Title: Pseudomonas aeruginosa glsA – Glutaminase [Q9I387]

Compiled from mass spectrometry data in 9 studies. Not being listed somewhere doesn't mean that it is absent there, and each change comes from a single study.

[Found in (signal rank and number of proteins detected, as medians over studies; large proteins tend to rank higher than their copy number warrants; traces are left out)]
- cultured cells (Pseudomonas aeruginosa with Pseudomonas phage WCHPA-P1)	rank 2000 of 3400 (1 study)
- cultured cells	rank 2100 of 3300 (7 studies, 1100 to 2500)
- cultured cells (Pseudomonas aeruginosa with Pseudomonas phage phiKZ)	rank 2200 of 3300 (1 study)

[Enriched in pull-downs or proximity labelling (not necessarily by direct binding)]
- probe-labelled, biotin-enriched proteins from Pseudomonas aeruginosa PAO1 cells; heme probe IW02 vs DMSO: 5.6× (n=4)